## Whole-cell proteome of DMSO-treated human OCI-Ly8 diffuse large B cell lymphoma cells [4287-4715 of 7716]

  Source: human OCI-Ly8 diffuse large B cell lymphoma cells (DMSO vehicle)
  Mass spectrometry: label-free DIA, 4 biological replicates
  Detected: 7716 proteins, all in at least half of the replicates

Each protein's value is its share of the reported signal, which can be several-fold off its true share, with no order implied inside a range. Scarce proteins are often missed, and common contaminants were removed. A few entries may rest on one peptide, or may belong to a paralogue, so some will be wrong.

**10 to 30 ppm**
ABCB8 [Q9NUT2]; ABRAXAS2 [Q15018]; ACAP1 [Q15027]; ACY1 [Q03154]; ADAM19 [Q9H013]; ADGRE5 [P48960]; ADO [Q96SZ5]; AGTRAP [Q6RW13]; AIDA [Q96BJ3]; ALDH2 [P05091]; ALG11 [Q2TAA5]; ALG13 [Q9NP73]; AMFR [Q9UKV5]; AMMECR1 [Q9Y4X0]; ANKRD27 [Q96NW4]; ANKRD46 [Q86W74]; ANKRD52 [Q8NB46]; AP5Z1 [O43299]; APTX [Q7Z2E3]; ARAF [P10398]; ARFIP2 [P53365]; ARHGAP27 [Q6ZUM4]; ARPP19 [P56211]; ARRB2 [P32121]; ATF7 [P17544]; ATP11A [P98196]; ATP11C [Q8NB49].
B4GALT1 [P15291]; BEND3 [Q5T5X7]; BPGM [P07738]; BRD3 [Q15059]; BRI3 [O95415]; C5orf22 [Q49AR2]; CBLL1 [Q75N03]; CCDC69 [A6NI79]; CCDC88C [Q9P219]; CCND3 [P30281]; CD180 [Q99467]; CDC45 [O75419]; CDIPT [O14735]; CENPH [Q9H3R5]; CEPT1 [Q9Y6K0]; CFAP36 [Q96G28]; CHCHD7 [Q9BUK0]; CHD7 [Q9P2D1]; CHM [P24386]; CHP1 [Q99653]; CIT [O14578]; CKS1B [P61024]; CNOT2 [Q9NZN8]; CNOT4 [O95628]; CNOT8 [Q9UFF9]; COA1 [Q9GZY4]; COBLL1 [Q53SF7].
COG7 [P83436]; COMMD1 [Q8N668]; CPNE2 [Q96FN4]; CRTC3 [Q6UUV7]; CSNK1E [P49674]; CYTH1 [Q15438]; DCAF1 [Q9Y4B6]; DCTN6 [O00399]; DDHD1 [Q8NEL9]; DDX55 [Q8NHQ9]; DHPS [P49366]; DHRS1 [Q96LJ7]; DHTKD1 [Q96HY7]; DHX35 [Q9H5Z1]; DIAPH2 [O60879]; DIPK2A [Q8NDZ4]; DNAJB12 [Q9NXW2]; DPH5 [Q9H2P9]; DUSP12 [Q9UNI6]; DYRK1A [Q13627]; EAF1 [Q96JC9]; EAPP [Q56P03]; EEF2K [O00418]; EFL1 [Q7Z2Z2]; EIF4ENIF1 [Q9NRA8]; EMC10 [Q5UCC4]; EMC3 [Q9P0I2].
EML3 [Q32P44]; ENPP4 [Q9Y6X5]; EPM2AIP1 [Q7L775]; ERCC6 [Q03468]; ERMP1 [Q7Z2K6]; EVI2B [P34910]; EXOSC5 [Q9NQT4]; F11R [Q9Y624]; F8A1 [P23610]; FAM133B [Q5BKY9]; FBXO45 [P0C2W1]; FCGR2B [P31994]; FCHSD2 [O94868]; FDX2 [Q6P4F2]; FGD4 [Q96M96]; FIRRM [Q9NSG2]; FLYWCH1 [Q4VC44]; FN1 [P02751]; FUNDC1 [Q8IVP5]; FYTTD1 [Q96QD9]; GAB1 [Q13480]; GALE [Q14376]; GATD1 [Q8NB37]; GCC2 [Q8IWJ2]; GGA3 [Q9NZ52]; GNPDA2 [Q8TDQ7]; GOLGA7 [Q7Z5G4].
GOSR2 [O14653]; GPATCH8 [Q9UKJ3]; GPR107 [Q5VW38]; GPR183 [P32249]; GUF1 [Q8N442]; HDAC6 [Q9UBN7]; HECTD4 [Q9Y4D8]; HINT2 [Q9BX68]; HPF1 [Q9NWY4]; HPS4 [Q9NQG7]; IL10RB [Q08334]; INTS12 [Q96CB8]; INTS4 [Q96HW7]; INTS5 [Q6P9B9]; INTS9 [Q9NV88]; ITPR2 [Q14571]; ITPR3 [Q14573]; KANSL3 [Q9P2N6]; KCMF1 [Q9P0J7]; KCT2 [Q8NC54]; KIF22 [Q14807]; KIFAP3 [Q92845]; KRIT1 [O00522]; LCLAT1 [Q6UWP7]; LMAN2L [Q9H0V9]; LRCH1 [Q9Y2L9]; LRIF1 [Q5T3J3].
LRRC8D [Q7L1W4]; LTV1 [Q96GA3]; LY75 [O60449]; LYRM2 [Q9NU23]; MAP2K7 [O14733]; MAPK8 [P45983]; MARK3 [P27448]; MBD4 [O95243]; MCM3AP [O60318]; MCUR1 [Q96AQ8]; MED13 [Q9UHV7]; MED14 [O60244]; MED16 [Q9Y2X0]; MEF2B [Q02080]; MEN1 [O00255]; MFN1 [Q8IWA4]; MICAL2 [O94851]; MICU1 [Q9BPX6]; MIOS [Q9NXC5]; MLST8 [Q9BVC4]; MOSPD2 [Q8NHP6]; MPDU1 [O75352]; MPHOSPH6 [Q99547]; MPP1 [Q00013]; MPRIP [Q6WCQ1]; MRFAP1 [Q9Y605]; MRGBP [Q9NV56].
MRPL33 [O75394]; MRTFB [Q9ULH7]; MTERF1 [Q99551]; MTMR1 [Q13613]; MTMR6 [Q9Y217]; MYEF2 [Q9P2K5]; MYO1D [O94832]; NACA4P [Q9BZK3]; NAP1L5 [Q96NT1]; NDUFA3 [O95167]; NDUFS8 [O00217]; NECAP2 [Q9NVZ3]; NEK7 [Q8TDX7]; NELFE [P18615]; NFKBIA [P25963]; NIN [Q8N4C6]; NKAPD1 [Q6ZUT1]; NKTR [P30414]; NME3 [Q13232]; NME4 [O00746]; NRP2 [O60462]; NSMCE1 [Q8WV22]; NSMCE2 [Q96MF7]; NSMCE4A [Q9NXX6]; NT5C3B [Q969T7]; NT5DC2 [Q9H857]; NUBP2 [Q9Y5Y2].
NUDT4 [Q9NZJ9]; NXT1 [Q9UKK6]; ORC4 [O43929]; OTUD4 [Q01804]; OTUD5 [Q96G74]; PARP12 [Q9H0J9]; PAX5 [Q02548]; PBXIP1 [Q96AQ6]; PCGF6 [Q9BYE7]; PCYOX1 [Q9UHG3]; PDPK1 [O15530]; PDSS1 [Q5T2R2]; PEX13 [Q92968]; PEX19 [P40855]; PGGT1B [P53609]; PGK2 [P07205]; PHF10 [Q8WUB8]; PHF23 [Q9BUL5]; PHKA2 [P46019]; PIEZO1 [Q92508]; PIP5K1A [Q99755]; PIP5K1C [O60331]; PITPNC1 [Q9UKF7]; PLD3 [Q8IV08]; PLEKHA2 [Q9HB19]; POLG [P54098]; POP7 [O75817].
POU2F1 [P14859]; PPFIA1 [Q13136]; PPP1R16B [Q96T49]; PPP1R9B [Q96SB3]; PRKAG1 [P54619]; PRMT7 [Q9NVM4]; PROSER1 [Q86XN7]; PRPF39 [Q86UA1]; PRXL2A [Q9BRX8]; PTPMT1 [Q8WUK0]; PTPRCAP [Q14761]; QPCTL [Q9NXS2]; QSER1 [Q2KHR3]; QSOX1 [O00391]; QSOX2 [Q6ZRP7]; RABAC1 [Q9UI14]; RABGAP1 [Q9Y3P9]; RANBP9 [Q96S59]; RAP1GAP2 [Q684P5]; RASA2 [Q15283]; RBBP8 [Q99708]; RBBP9 [O75884]; RBFA [Q8N0V3]; RBKS [Q9H477]; RBM45 [Q8IUH3]; RBMS1 [P29558]; RELCH [Q9P260].
RHOT1 [Q8IXI2]; RICTOR [Q6R327]; RIMOC1 [A6NDU8]; RIOK3 [O14730]; RMI2 [Q96E14]; RMND5A [Q9H871]; RNF169 [Q8NCN4]; RNF25 [Q96BH1]; RNF31 [Q96EP0]; ROBO1 [Q9Y6N7]; RPP14 [O95059]; RPS19BP1 [Q86WX3]; RPTOR [Q8N122]; RSBN1 [Q5VWQ0]; RSL24D1 [Q9UHA3]; S100A10 [P60903]; SACS [Q9NZJ4]; SAMD1 [Q6SPF0]; SCD5 [Q86SK9]; SEC24A [O95486]; SEPSECS [Q9HD40]; SETX [Q7Z333]; SGPL1 [O95470]; SHKBP1 [Q8TBC3]; SLC12A9 [Q9BXP2]; SLC16A3 [O15427]; SLC25A17 [O43808].
SLC25A29 [Q8N8R3]; SLC30A9 [Q6PML9]; SLC35F2 [Q8IXU6]; SLC44A1 [Q8WWI5]; SMIM12 [Q96EX1]; SMYD3 [Q9H7B4]; SNTB2 [Q13425]; SNX8 [Q9Y5X2]; SPAG7 [O75391]; SPG7 [Q9UQ90]; SQOR [Q9Y6N5]; SREK1 [Q8WXA9]; SRGAP2 [O75044]; SRR [Q9GZT4]; SRSF11 [Q05519]; STAM2 [O75886]; STEAP3 [Q658P3]; STX16 [O14662]; SYNE3 [Q6ZMZ3]; TAF10 [Q12962]; TAF4 [O00268]; TAF5 [Q15542]; TAF6 [P49848]; TAF7 [Q15545]; TAF9 [Q16594]; TASOR [Q9UK61]; TAX1BP3 [O14907].
TBC1D23 [Q9NUY8]; TEX30 [Q5JUR7]; TFAP4 [Q01664]; TGS1 [Q96RS0]; TMEM185B [Q9H7F4]; TMEM201 [Q5SNT2]; TMEM209 [Q96SK2]; TMF1 [P82094]; TMOD2 [Q9NZR1]; TMSB4X [P62328]; TOMM7 [Q9P0U1]; TRIM59 [Q8IWR1]; TRIM65 [Q6PJ69]; TRPS1 [Q9UHF7]; TSC22D4 [Q9Y3Q8]; TSPAN14 [Q8NG11]; TSPYL1 [Q9H0U9]; TTYH3 [Q9C0H2]; TUBE1 [Q9UJT0]; TUSC2 [O75896]; TXNIP [Q9H3M7]; TXNL4A [P83876]; TXNL4B [Q9NX01]; UBA7 [P41226]; UBE2A [P49459]; UBE4B [O95155]; UBXN4 [Q92575].
UGCG [Q16739]; UNC119B [A6NIH7]; UNK [Q9C0B0]; USF2 [Q15853]; USP3 [Q9Y6I4]; USP8 [P40818]; VCPIP1 [Q96JH7]; VMA12 [Q8N511]; VPS50 [Q96JG6]; VRK2 [Q86Y07]; VRK3 [Q8IV63]; WBP4 [O75554]; WDR37 [Q9Y2I8]; WDR7 [Q9Y4E6]; WDR73 [Q6P4I2]; WDR76 [Q9H967]; WDR91 [A4D1P6]; XPR1 [Q9UBH6]; XYLB [O75191]; ZBTB21 [Q9ULJ3]; ZC2HC1A [Q96GY0]; ZC3H7B [Q9UGR2]; ZCRB1 [Q8TBF4]; ZFAND6 [Q6FIF0]; ZFPL1 [O95159]; ZMIZ2 [Q8NF64]; ZMYM3 [Q14202].
ZNF318 [Q5VUA4]; ZNF592 [Q92610].

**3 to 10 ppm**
ABCC1 [P33527]; ACTR5 [Q9H9F9]; ALDH3A2 [P51648]; ARFGEF1 [Q9Y6D6]; ARID1B [Q8NFD5]; ARID4B [Q4LE39]; ATP6V0A1 [Q93050]; AURKAIP1 [Q9NWT8]; BCL10 [O95999]; CCDC127 [Q96BQ5]; CDK2AP1 [O14519]; CDK5RAP2 [Q96SN8]; CDKN3 [Q16667]; CDS2 [O95674]; CNPY4 [Q8N129]; CYFIP1 [Q7L576]; DDX19B [Q9UMR2]; DPH2 [Q9BQC3]; ENDOG [Q14249]; ENG [P17813]; EPG5 [Q9HCE0]; ERI3 [O43414]; FCHO1 [O14526]; FNTB [P49356]; GATC [O43716]; GCFC2 [P16383].
GK [P32189]; GTF2H4 [Q92759]; HPS6 [Q86YV9]; HS1BP3 [Q53T59]; INTS2 [Q9H0H0]; JMJD1C [Q15652]; LETMD1 [Q6P1Q0]; LPCAT3 [Q6P1A2]; MAFG [O15525]; MAP3K21 [Q5TCX8]; MITD1 [Q8WV92]; MLF2 [Q15773]; MSH5 [O43196]; MTG1 [Q9BT17]; MYCBP [Q99417]; N4BP1 [O75113]; NCOA3 [Q9Y6Q9]; NEPRO [Q6NW34]; NR3C1 [P04150]; ODR4 [Q5SWX8]; ORC1 [Q13415]; PARL [Q9H300]; PCDHGC3 [Q9UN70]; PDE4D [Q08499]; PEX5 [P50542]; PLS1 [Q14651].
PMF1 [Q6P1K2]; POLE4 [Q9NR33]; PPP6R2 [O75170]; PTCD1 [O75127]; PTDSS2 [Q9BVG9]; RAB29 [O14966]; RAB43 [Q86YS6]; RALGPS2 [Q86X27]; RRM2B [Q7LG56]; SIL1 [Q9H173]; SLC31A1 [O15431]; SRCAP [Q6ZRS2]; TADA3 [O75528]; TENT4B [Q8NDF8]; TRADD [Q15628]; TSC2 [P49815]; UBP1 [Q9NZI7]; USE1 [Q9NZ43]; USP4 [Q13107]; UXS1 [Q8NBZ7]; WDR24 [Q96S15]; WDR89 [Q96FK6]; ZBED1 [O96006]; ZFC3H1 [O60293].